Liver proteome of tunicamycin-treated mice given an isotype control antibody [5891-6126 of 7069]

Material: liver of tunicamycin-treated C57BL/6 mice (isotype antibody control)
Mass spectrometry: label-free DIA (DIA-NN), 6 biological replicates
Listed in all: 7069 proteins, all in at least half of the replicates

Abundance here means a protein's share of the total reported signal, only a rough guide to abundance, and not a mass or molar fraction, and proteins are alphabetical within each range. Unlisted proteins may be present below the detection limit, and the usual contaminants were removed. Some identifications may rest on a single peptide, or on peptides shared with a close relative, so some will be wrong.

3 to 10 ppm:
Protein AAR2 homolog (Aar2); ATP-binding cassette sub-family D member 2 (Abcd2); ABI gene family member 3 (Abi3); Protein Abitram (Abitram); Acyl-coenzyme A amino acid N-acyltransferase 2 (Acnat2); Probable inactive tRNA-specific adenosine deaminase-like protein 3 (Adat3); Adhesion G protein-coupled receptor F5 (Adgrf5); Arf-GAP with GTPase, ANK repeat and PH domain-containing protein 3 (Agap3); A-kinase anchor protein 8-like (Akap8l); UDP-N-acetylglucosamine transferase subunit ALG13 (Alg13); ALS2 C-terminal-like protein (Als2cl); Anaphase-promoting complex subunit 5 (Anapc5); Mineralization regulator ANKH (Ankh); Autophagy-related protein 101 (Atg101); Ubiquitin-like protein ATG12 (Atg12); Calcium-transporting ATPase type 2C member 1 (Atp2c1); ATP synthase subunit C lysine N-methyltransferase (Atpsckmt); Beta-1,3-galactosyltransferase 6 (B3galt6); B-cell CLL/lymphoma 7 protein family member C (Bcl7c); B-cell CLL/lymphoma 9-like protein (Bcl9l); BLOC-1-related complex subunit 6 (Borcs6); Bromodomain-containing protein 3 (Brd3).
BUD13 homolog (Bud13); Splicing factor Cactin (Cactin); Calmodulin-regulated spectrin-associated protein 3 (Camsap3); Monocyte differentiation antigen CD14 (Cd14); CD302 antigen (Cd302); Cell division cycle protein 27 homolog (Cdc27); Serine/threonine-protein kinase MRCK gamma (Cdc42bpg); Cadherin-13 (Cdh13); CCAAT/enhancer-binding protein beta (Cebpb); Centrosomal protein of 170 kDa (Cep170); Cell growth regulator with RING finger domain protein 1 (Cgrrf1); Metal transporter CNNM3 (Cnnm3); Collectin-12 (Colec12); Coronin-2B (Coro2b); Cytoplasmic polyadenylation element-binding protein 3 (Cpeb3/Cpeb2); Death domain-containing protein CRADD (Cradd); Casein kinase I isoform gamma-2 (Csnk1g2/Csnk1g3); Casein kinase I isoform gamma-3 (Csnk1g3); Cleavage stimulation factor subunit 2 tau variant (Cstf2t); CTD small phosphatase-like protein (Ctdspl/Ctdsp1); CWF19-like protein 2 (Cwf19l2); mRNA-decapping enzyme 1A (Dcp1a).
ATP-dependent DNA helicase DDX31 (Ddx31); Divergent protein kinase domain 2A (Dipk2a); DNA replication ATP-dependent helicase/nuclease DNA2 (Dna2/Upf1); DnaJ homolog subfamily B member 14 (Dnajb14); Dynamin-binding protein (Dnmbp); DNA (cytosine-5)-methyltransferase 3A (Dnmt3a); Dedicator of cytokinesis protein 4 (Dock4); Protein DOP1B (Dop1b); Protein DPCD (Dpcd); Dystrobrevin alpha (Dtna); EH domain-binding protein 1-like protein 1 (Ehbp1l1); Histone-lysine N-methyltransferase EHMT1 (Ehmt1); Eukaryotic translation initiation factor 4E transporter (Eif4enif1); Zinc phosphodiesterase ELAC protein 1 (Elac1); Echinoderm microtubule-associated protein-like 1 (Eml1); Ectonucleotide pyrophosphatase/phosphodiesterase family member 3 (Enpp3); Nuclease EXOG, mitochondrial (Exog); Protein FAM135A (Fam135a); Protein FAM25A (Fam25a); FAST kinase domain-containing protein 5, mitochondrial (Fastkd5); Tyrosine-protein kinase Fgr (Fgr); FHF complex subunit HOOK-interacting protein 1B (Fhip1b).
Guanylate-binding protein 3 (Gbp3); Glucose-fructose oxidoreductase domain-containing protein 2 (Gfod2); GTPase IMAP family member 9 (Gimap9); D-glucuronyl C5-epimerase (Glce); Glomulin (Glmn); Glyoxalase domain-containing protein 5 (Glod5); Glycolipid transfer protein (Gltp); Guanine nucleotide-binding protein-like 3-like protein (Gnl3l); G patch domain-containing protein 8 (Gpatch8); G-protein coupled receptor family C group 5 member C (Gprc5c); Metabotropic glutamate receptor 1 (Grm1); Guanylate cyclase soluble subunit alpha-1 (Gucy1a1); E3 ubiquitin-protein ligase HERC2 (Herc2); Huntingtin-interacting protein 1 (Hip1); Biotin--protein ligase (Hlcs); 3-hydroxy-3-methylglutaryl-coenzyme A reductase (Hmgcr); Insulin-like growth factor 2 mRNA-binding protein 3 (Igf2bp3); Pro-interleukin-16 (Il16); U3 small nucleolar ribonucleoprotein protein IMP4 (Imp4); Protein IMPACT (Impact); Insulin receptor substrate 2 (Irs2); Junction-mediating and -regulatory protein (Jmy).
Kinesin-associated protein 3 (Kifap3); Kelch-like protein 25 (Klhl25); Laminin subunit beta-2 (Lamb2); Lysosomal cobalamin transport escort protein LMBD1 (Lmbrd1); Latexin (Lxn); MAD2L1-binding protein (Mad2l1bp); MAP kinase-activating death domain protein (Madd); Mitogen-activated protein kinase kinase kinase kinase 4 (Map4k4/Mink1); Protein max (Max); Microspherule protein 1 (Mcrs1); Mediator of RNA polymerase II transcription subunit 14 (Med14); Mediator of RNA polymerase II transcription subunit 16 (Med16); Mediator of RNA polymerase II transcription subunit 17 (Med17); Mediator of RNA polymerase II transcription subunit 8 (Med8); Myocyte-specific enhancer factor 2D (Mef2d); Lysosomal dipeptide transporter MFSD1 (Mfsd1); Major facilitator superfamily domain-containing protein 10 (Mfsd10); MIT domain-containing protein 1 (Mitd1); Max-like protein X (Mlx); Vacuolar fusion protein MON1 homolog B (Mon1b); M-phase phosphoprotein 6 (Mphosph6); M-phase phosphoprotein 8 (Mphosph8).
Macrophage scavenger receptor types I and II (Msr1); Transcription termination factor 4, mitochondrial (Mterf4); Protein MTSS 2 (Mtss2/Mtss1); Mitochondrial ubiquitin ligase activator of NFKB 1 (Mul1); Myosin-1 (Myh1/Ccdc30); Neurobeachin (Nbea/Lrba); Nibrin (Nbn); Neurochondrin (Ncdn); Nuclear receptor corepressor 2 (Ncor2); Protein NEDD1 (Nedd1); Neurofibromin (Nf1); Neuroguidin (Ngdn); NLR family CARD domain-containing protein 4 (Nlrc4); Nicotinamide riboside kinase 1 (Nmrk1); U3 small nucleolar RNA-associated protein NOL7 (Nol7); Nucleolar protein 8 (Nol8); Ribosome biogenesis protein NOP53 (Nop53); Ribosome biogenesis protein NSA2 homolog (Nsa2); Nuclear pore complex protein Nup133 (Nup133); Inositol polyphosphate 5-phosphatase OCRL (Ocrl); Calcium release-activated calcium channel protein 1 (Orai1); Oxysterol-binding protein-related protein 5 (Osbpl5).
Ig kappa chain V-II region 17S29.1 (P03976); Protein PALS1 (Pals1); Phosducin-like protein 3 (Pdcl3); cGMP-inhibited 3',5'-cyclic phosphodiesterase 3B (Pde3b); 3',5'-cyclic-AMP phosphodiesterase 4C (Pde4c); All trans-polyprenyl-diphosphate synthase PDSS2 (Pdss2); Inactive tyrosine-protein kinase PEAK1 (Peak1); Peroxisomal targeting signal 2 receptor (Pex7); PHD finger protein 21A (Phf21a); D-3-phosphoglycerate dehydrogenase (Phgdh); N-acetylglucosaminyl-phosphatidylinositol de-N-acetylase (Pigl); Phosphatidylinositol 4-phosphate 5-kinase type-1 gamma (Pip5k1c); Phospholipase A and acyltransferase 3 (Plaat3); Probable thioesterase PNKD (Pnkd); 5'-AMP-activated protein kinase subunit beta-2 (Prkab2/Prkab1); Serine/threonine-protein kinase D3 (Prkd3); Vitamin K-dependent protein C (Proc); Pentatricopeptide repeat-containing protein 1, mitochondrial (Ptcd1); Receptor-type tyrosine-protein phosphatase eta (Ptprj); tRNA pseudouridine(38/39) synthase (Pus3); Pseudouridylate synthase PUS7L (Pus7l); Apoptosis-associated speck-like protein containing a CARD (Pycard).
Pyrroline-5-carboxylate reductase 1, mitochondrial (Pycr1); Ashwin (Q922M7); UPF0690 protein C1orf52 homolog (Q9CWU4); R3H and coiled-coil domain-containing protein 1 (R3hcc1); Coiled-coil domain-containing protein R3HCC1L (R3hcc1l); Ras-related protein Rab-31 (Rab31); Ras association domain-containing protein 6 (Rassf6); Probable RNA-binding protein 19 (Rbm19); RING finger and CHY zinc finger domain-containing protein 1 (Rchy1); Renin-1 (Ren1); Regulator of G-protein signaling 18 (Rgs18); Guanine nucleotide exchange factor subunit RIC1 (Ric1); RING finger protein 11 (Rnf11); RNA-binding protein Ro60 (RO60); Regulation of nuclear pre-mRNA domain-containing protein 2 (Rprd2); Ribosomal protein S6 kinase alpha-4 (Rps6ka4); Retinoic acid receptor RXR-beta (Rxrb); Protein S100-A4 (S100a4); Protein SAAL1 (Saal1); Splicing factor, arginine/serine-rich 19 (Scaf1); Protein SDA1 homolog (Sdad1); Selenocysteine insertion sequence-binding protein 2-like (Secisbp2l).
Glia-derived nexin (Serpine2); Probable helicase senataxin (Setx); Vesicle transport protein SFT2C (Sft2d3); Sharpin (Sharpin); Excitatory amino acid transporter 2 (Slc1a2); Solute carrier family 22 member 23 (Slc22a23); Solute carrier family 23 member 1 (Slc23a1); Mitochondrial thiamine pyrophosphate carrier (Slc25a19); Mitoferrin-2 (Slc25a28); Solute carrier family 25 member 35 (Slc25a35); Mitochondrial glutathione transporter SLC25A39 (Slc25a39); Sodium/hydrogen exchanger 1 (Slc9a1); Schlafen family member 5 (Slfn5); Nonsense-mediated mRNA decay factor SMG9 (Smg9); Single-strand selective monofunctional uracil DNA glycosylase (Smug1); Sorting nexin-32 (Snx32); Ankyrin repeat domain-containing protein SOWAHC (Sowahc); Signal recognition particle 19 kDa protein (Srp19); Serine/threonine-protein kinase 10 (Stk10); Serine/threonine-protein kinase STK11 (Stk11); Serine/threonine-protein kinase 25 (Stk25); Transcription initiation factor TFIID subunit 1 (Taf1).
Transcription initiation factor TFIID subunit 5 (Taf5); TBC1 domain family member 10B (Tbc1d10b); TBC domain-containing protein kinase-like protein (Tbck); Dimethyladenosine transferase 2, mitochondrial (Tfb2m); Alpha-globin transcription factor CP2 (Tfcp2); Transmembrane protein 208 (Tmem208); Transmembrane protein 209 (Tmem209); Transmembrane protein 242 (Tmem242); Membralin (Tmem259); Protein O-mannosyl-transferase TMEM260 (Tmem260); Transmembrane protein 35B (Tmem35b); Thymocyte selection-associated high mobility group box protein TOX (Tox/Tox4); TP53-binding protein 1 (Tp53bp1); Tumor protein p63-regulated gene 1-like protein (Tprg1l); TNF receptor-associated factor 6 (Traf6); Tripartite motif-containing protein 12A (Trim12a); Tripartite motif-containing protein 2 (Trim2); Tripartite motif-containing protein 26 (Trim26); Short transient receptor potential channel 4-associated protein (Trpc4ap); Transformation/transcription domain-associated protein (Trrap); Tetratricopeptide repeat protein 33 (Ttc33); Tetratricopeptide repeat protein 7B (Ttc7b).
Tubulin alpha-1A chain (Tuba1a); Protein unc-93 homolog B1 (Unc93b1); Up-regulator of cell proliferation (Urgcp); Ubiquitin carboxyl-terminal hydrolase 38 (Usp38); Ubiquitin carboxyl-terminal hydrolase 48 (Usp48); von Hippel-Lindau disease tumor suppressor (Vhl); Intermembrane lipid transfer protein VPS13B (Vps13b); Serine/threonine-protein kinase VRK2 (Vrk2); WW domain-binding protein 4 (Wbp4); WD repeat and FYVE domain-containing protein 3 (Wdfy3); WD repeat-containing protein 3 (Wdr3); WD repeat-containing protein 41 (Wdr41); NEDD4-like E3 ubiquitin-protein ligase WWP2 (Wwp2); Zinc finger and BTB domain-containing protein 7A (Zbtb7a); Protein zer-1 homolog (Zer1); AN1-type zinc finger protein 3 (Zfand3).